== Glycoside hydrolase family 97 protein (Amuc_1420) in Akkermansia muciniphila ==

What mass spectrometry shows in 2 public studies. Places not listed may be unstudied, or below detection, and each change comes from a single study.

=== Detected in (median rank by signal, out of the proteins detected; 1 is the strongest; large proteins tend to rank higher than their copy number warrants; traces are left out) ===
- cultured cells	#940 of 1500 (1 study)
- feces (Mus musculus with Bacteroides caecimuris with Akkermansia muciniphila)	#2500 of 3900 (1 study)

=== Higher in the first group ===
- added Akkermansia muciniphila vs Bacteroides caecimuris alone, in control mice [feces of gnotobiotic mice colonized with Bacteroides caecimuris]: quantified only in wild type, +Akkermansia (n=6)